# Integrin subunit alpha V (ITGAV) in Macaca fascicularis [A0A2K5WC83]

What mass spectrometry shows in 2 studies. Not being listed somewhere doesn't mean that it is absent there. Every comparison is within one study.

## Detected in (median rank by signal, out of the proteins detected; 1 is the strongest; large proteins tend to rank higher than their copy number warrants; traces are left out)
- spinal cord — #2000 of 5200 (1 study)
- cerebral cortex — #2300 of 5300 (1 study)

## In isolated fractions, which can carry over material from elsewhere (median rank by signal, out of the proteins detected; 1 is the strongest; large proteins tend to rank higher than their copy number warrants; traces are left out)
- cerebral cortex, synaptosomes — #1400 of 7900 (1 study)